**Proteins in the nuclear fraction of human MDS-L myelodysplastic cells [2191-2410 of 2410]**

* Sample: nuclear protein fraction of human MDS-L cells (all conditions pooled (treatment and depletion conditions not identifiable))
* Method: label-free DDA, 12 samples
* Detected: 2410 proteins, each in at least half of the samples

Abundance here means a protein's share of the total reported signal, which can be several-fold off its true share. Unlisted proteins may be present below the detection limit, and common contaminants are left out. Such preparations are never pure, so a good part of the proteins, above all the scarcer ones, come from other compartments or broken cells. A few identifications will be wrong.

gene,amount (ppm),seen_in,known_location
NCBP3,29,7/12,nucleus and cytoplasm
CRACR2A,28,6/12,cytoplasm and cytoskeleton
BUD31,28,10/12,nucleus
TMEM222,28,9/12,membrane and cell projection
MRPL12,28,6/12,mitochondrion
VPS33B,28,12/12,late endosome membrane and lysosome
PYURF,28,12/12,mitochondrion
MYL6,28,6/12,
MYO1D,28,6/12,cytoplasm and perikaryon
GLTP,28,8/12,cytoplasm
BRD7,28,9/12,nucleus and chromosome
CTR9,28,6/12,nucleus
HMBS,28,12/12,cytoplasm and cytosol
CLUH,28,12/12,cytoplasm and cytoplasmic granule
THOP1,28,6/12,cytoplasm
PURA,28,9/12,nucleus
JAK1,27,8/12,endomembrane system
HEATR6,27,9/12,
PREX1,27,6/12,cytoplasm and cytosol
SLK,27,7/12,cytoplasm
BCAT1,27,8/12,cytoplasm
ZEB2,27,8/12,nucleus and chromosome
CBX8,27,7/12,nucleus
DNAJC1,27,6/12,endoplasmic reticulum and nucleus
RAP1GAP2,27,7/12,cytoplasm and perinuclear region
LARS2,27,7/12,mitochondrion
PSMC6,27,7/12,cytoplasm and nucleus
ISYNA1,27,6/12,cytoplasm
MED24,27,7/12,nucleus
KAT6A,27,6/12,nucleus and nucleolus
HTT,27,10/12,cytoplasm and nucleus
MMS19,27,12/12,nucleus and cytoplasm
ZMIZ1,27,8/12,nucleus and nucleoplasm
MAD1L1,26,9/12,nucleus and chromosome
INPP4B,26,9/12,
IPO9,26,9/12,cytoplasm and nucleus
CAMK2G/CAMK2B,26,6/12,sarcoplasmic reticulum membrane
FMR1,26,8/12,cytoplasm and cytoplasmic ribonucleoprotein granule
MCM3AP,26,7/12,nucleus and nuclear pore complex
RPL23,26,9/12,cytoplasm
PPIP5K2,25,6/12,cytoplasm and cytosol
PMPCB,25,12/12,mitochondrion
GNAQ,25,9/12,cell membrane and Golgi
EIF2D,25,11/12,cytoplasm
RFC1,25,9/12,nucleus
CCNT1,25,6/12,nucleus
MTHFR,25,9/12,
DDX55,25,9/12,nucleus and nucleoplasm
HERC4,25,8/12,cytoplasm and cytosol
FLYWCH2,25,6/12,
TGOLN2,25,9/12,cell membrane and Golgi
ARID1B,25,11/12,nucleus
GOT1,24,6/12,cytoplasm
NOL10,24,8/12,nucleus and nucleolus
DIS3L2,24,7/12,cytoplasm and p-body
POLR1B,24,11/12,nucleus and nucleolus
PPP2R1B,24,7/12,
PDIA5,24,9/12,endoplasmic reticulum
LSM1,24,9/12,cytoplasm and p-body
NPC2,24,9/12,secreted and endoplasmic reticulum
USP11,24,12/12,nucleus and cytoplasm
GTF2E2,24,10/12,nucleus
PCYOX1,23,8/12,lysosome
SEC24B,23,6/12,cytoplasmic vesicle and copii-coated vesicle membrane
EXOC4,23,7/12,midbody and midbody ring
POLR2E,23,10/12,nucleus and nucleolus
MED9,23,7/12,nucleus
LAP3,23,6/12,cytoplasm
MRPS34,23,7/12,mitochondrion
ADGRE5,23,9/12,cell membrane and secreted
ILVBL,23,12/12,endoplasmic reticulum
GUK1,23,9/12,photoreceptor inner segment and cytoplasm
ZNF598,23,12/12,cytoplasm and cytosol
NOL8,23,8/12,nucleus and nucleolus
PTGES2,22,8/12,Golgi and cytoplasm
PPP1R7,22,6/12,nucleus
DPP9,22,9/12,cytoplasm and cytosol
GGACT,22,7/12,
NFKB2,22,8/12,nucleus and cytoplasm
FANCD2,22,7/12,nucleus
PPP1R2/PPP1R2B,22,10/12,
PTCD3,22,8/12,mitochondrion
NDUFA9,22,9/12,mitochondrion
HPGDS,21,7/12,cytoplasm
PRKAA1,21,6/12,cytoplasm and nucleus
C19orf25,21,11/12,
APTX,21,6/12,nucleus and nucleoplasm
LSM5,21,8/12,nucleus
SHOC2,21,9/12,cytoplasm and nucleus
CPSF1,21,9/12,nucleus and nucleoplasm
HIBADH,21,8/12,mitochondrion
PSMF1,21,10/12,cytoplasm and endoplasmic reticulum
PSME3,21,6/12,nucleus and cytoplasm
TOR1AIP1,21,6/12,nucleus
PSMB6,21,6/12,cytoplasm and nucleus
TAP1,21,7/12,endoplasmic reticulum
ASF1B,21,8/12,nucleus and cytoplasm
PSMA6,21,6/12,cytoplasm and nucleus
DENND3,21,7/12,cytoplasm
SKIC3,20,9/12,cytoplasm and nucleus
TRIM65,20,6/12,cytoplasm
VPS4B,20,11/12,late endosome membrane
DYNC1LI2,20,7/12,cytoplasm and cytoskeleton
STK38,20,6/12,nucleus and cytoplasm
PRR3,20,8/12,
GABPA,20,7/12,nucleus
RPS23,19,12/12,cytoplasm and cytosol
MATK,19,9/12,cytoplasm and membrane
BLM,19,8/12,nucleus
CREBBP,19,12/12,cytoplasm and nucleus
DNAJC13,19,8/12,early endosome and early endosome membrane
ANKS1A,19,6/12,cytoplasm and cell projection
ALDH2,19,6/12,mitochondrion
RPRD1A,19,11/12,nucleus
DDX47,19,8/12,nucleus and nucleolus
MCMBP,19,9/12,nucleus
NBEAL2,19,7/12,endoplasmic reticulum
CARD8,19,8/12,cytoplasm and nucleus
OXSM,19,6/12,mitochondrion
ATF7IP,19,6/12,nucleus
ARFGAP1,18,6/12,cytoplasm and Golgi
BZW2,18,6/12,cytoplasm
AKAP8L,18,8/12,nucleus and pml body
NUP54,18,9/12,nucleus and nuclear pore complex
DIABLO,18,7/12,mitochondrion and cytoplasm
GNL2,18,11/12,nucleus and nucleolus
CTSW,18,6/12,endoplasmic reticulum
INIP,18,7/12,nucleus
ACTR1B,18,8/12,cytoplasm and cytoskeleton
LSM7,18,9/12,nucleus
WDR33,18,6/12,nucleus
WNK1,18,6/12,cytoplasm and nucleus
RAVER2,18,6/12,nucleus and cytoplasm
PYCARD,18,9/12,cytoplasm and inflammasome
MSI2,18,6/12,cytoplasm
SPATS2,17,6/12,cytoplasm
LRRC8D,17,7/12,cell membrane and endoplasmic reticulum
VPS25,17,8/12,cytoplasm and endosome membrane
MRPL46,17,9/12,mitochondrion
MMUT,17,7/12,mitochondrion and cytoplasm
EHD2,17,8/12,cell membrane and membrane
SCML2,17,12/12,nucleus
SMG9,17,8/12,
HINT2,17,7/12,mitochondrion
NAA25,16,6/12,cytoplasm
GIT1,16,8/12,cytoplasm and synapse
ABCD3,16,10/12,peroxisome
PPM1B,16,8/12,cytoplasm and cytosol
MED15,16,6/12,cytoplasm and nucleus
NBAS,16,8/12,cytoplasm and endoplasmic reticulum
CDKN2C,16,9/12,
DCP1A,16,7/12,cytoplasm and p-body
ZNFX1,16,8/12,mitochondrion and cytoplasm
UBXN6,16,7/12,cytoplasm and cytosol
IBA57,15,11/12,mitochondrion
STAT1,15,6/12,cytoplasm and nucleus
PRC1,15,7/12,nucleus and cytoplasm
POLR2D,15,9/12,nucleus
GPATCH1,15,8/12,
RBM42,15,10/12,nucleus and cytoplasm
TXNDC12,15,9/12,endoplasmic reticulum
GALE,15,6/12,
CHID1,15,10/12,secreted and lysosome
TTF2,14,6/12,cytoplasm and nucleus
TNFAIP8L2,14,7/12,cytoplasm and nucleus
MEPCE,14,8/12,nucleus
QDPR,14,6/12,
COMMD4,14,6/12,cytoplasm and nucleus
KATNB1,14,6/12,cytoplasm and cytoskeleton
CDC27,14,7/12,nucleus and cytoplasm
MRM3,14,10/12,mitochondrion
ABCC1,14,11/12,cell membrane and basolateral cell membrane
VPS18,13,8/12,late endosome membrane and lysosome
ADARB1,13,6/12,nucleus and nucleolus
USP9X,13,8/12,cytoplasm and cytosol
NSUN6,13,9/12,cytoplasm
FAHD2A/FAHD2B,13,8/12,mitochondrion
DOCK7,13,6/12,cell projection and axon
ATP6V1D,13,7/12,membrane and cytoplasmic vesicle
DHX38,12,7/12,nucleus
PPT1,12,7/12,lysosome and secreted
MAP7D1,12,7/12,cytoplasm and cytoskeleton
MECP2,12,6/12,nucleus
JAK3,12,7/12,endomembrane system and cytoplasm
SLC25A12,12,6/12,mitochondrion
RCOR3,12,7/12,nucleus
GPATCH4,12,6/12,
TNFAIP8,11,9/12,cytoplasm
PSME4,11,7/12,cytoplasm and cytosol
MRPL54,11,6/12,mitochondrion
SMAD4,11,9/12,cytoplasm and nucleus
MEMO1,11,8/12,
ZNF740,11,6/12,nucleus
DDX41,10,6/12,nucleus and cytoplasm
PXK,10,9/12,cytoplasm and cell membrane
ING1,10,12/12,nucleus
USP8,10,11/12,cytoplasm and nucleus
NDUFS1,9.9,6/12,mitochondrion
DIMT1,9.8,8/12,nucleus and nucleoplasm
PPP4R1,9.5,10/12,
ALDH7A1,9.3,6/12,cytoplasm and cytosol
PSMA2,9.3,6/12,cytoplasm and nucleus
PRKCD,9.1,7/12,cytoplasm and perinuclear region
TALDO1,9.1,7/12,nucleus and cytoplasm
INPP1,8.5,7/12,
ZNF24,8.3,8/12,nucleus
SAR1B,8,9/12,endoplasmic reticulum and Golgi
CLP1,8,6/12,nucleus
MICU1,7.8,10/12,mitochondrion
TRIM22,7.7,9/12,cytoplasm and nucleus
ZNF384,7.5,6/12,nucleus
SCFD1,7,6/12,cytoplasm and endoplasmic reticulum
SLC38A1,6.7,7/12,cell membrane
ATP6V1C1,6.3,7/12,cytoplasmic vesicle and secretory vesicle
RPP40,6,7/12,nucleus and nucleolus
POLR3D,5.8,6/12,nucleus
POR,4.2,6/12,endoplasmic reticulum
PRPF38B,3.4,8/12,nucleus
NXN,3.4,6/12,cytoplasm and cytosol
ZC3H7A,2.9,6/12,nucleus